**Danio rerio Lysine-specific histone demethylase (kdm1a) [F6NIA2]**

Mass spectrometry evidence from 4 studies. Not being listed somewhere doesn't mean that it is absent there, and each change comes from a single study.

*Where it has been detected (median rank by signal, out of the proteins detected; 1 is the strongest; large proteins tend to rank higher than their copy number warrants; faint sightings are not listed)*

  embryo	#2100 of 3800 (1 study)
  larva	#2700 of 6000 (1 study)
  PAC2 cells	#2900 of 6400 (1 study)
  larval trunk	#3200 of 5700 (1 study)